**PLEOSDRAFT_45869 (60S ribosomal protein L44) in Pleurotus ostreatus**

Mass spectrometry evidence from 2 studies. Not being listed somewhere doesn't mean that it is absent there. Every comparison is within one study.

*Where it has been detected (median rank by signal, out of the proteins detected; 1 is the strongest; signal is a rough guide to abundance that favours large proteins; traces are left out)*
* cultured cells | rank 400 of 3500 (2 studies, 380 to 430)

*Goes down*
* xylose only vs glucose only as carbon source — Pleurotus ostreatus mycelium grown in submerged culture — 1.7x (n=2)
* 30% glucose/70% xylose vs glucose only as carbon source — Pleurotus ostreatus mycelium grown in submerged culture — 1.6x (n=2)